**GlcCer 41:1**

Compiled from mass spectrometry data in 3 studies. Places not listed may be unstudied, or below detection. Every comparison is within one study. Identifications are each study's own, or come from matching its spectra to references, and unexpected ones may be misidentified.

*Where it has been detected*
- Hep3B cells (Homo sapiens); 1 study
- lung airways (Mus musculus); 1 study
- heart (Mus musculus); 1 study

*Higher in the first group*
- R92W-TnT mutant vs control, in hearts of mice: 1.6x (n=8)

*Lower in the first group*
- oleic acid (24 h) vs basal medium, in wild-type PNPLA3 cells, in human Hep3B cells expressing wild-type PNPLA3: 2x (n=12)